## At1g15400 Uncharacterized protein At1g15400 in Arabidopsis thaliana

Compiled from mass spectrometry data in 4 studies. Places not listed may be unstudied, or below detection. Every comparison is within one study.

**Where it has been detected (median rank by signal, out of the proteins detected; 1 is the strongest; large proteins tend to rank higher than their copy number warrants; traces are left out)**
- whole plant; #4700 of 10000 (1 study)
- seed; #5300 of 7800 (1 study)

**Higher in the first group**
- nitrogen starvation vs control with nitrogen [Arabidopsis thaliana Col-0 plants]: 2.7× (n=4)
- nitrogen starvation vs control with nitrogen, in atg7 knockout [Arabidopsis thaliana plants]: 1.9× (n=4)
- nitrogen starvation vs control with nitrogen, in atg8 nine-gene mutant [Arabidopsis thaliana plants]: 2.4× (n=4)

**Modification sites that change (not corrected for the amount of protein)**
- S100 and/or S107 phosphorylation (Q9XI29): phosphate vs phosphate-starved [Arabidopsis thaliana suspension cell cultures]: 2.7× lower (n=4)
- S100 and/or S107 phosphorylation (Q9XI29): phosphate vs phosphite [Arabidopsis thaliana suspension cell cultures]: 2.6× lower (n=3)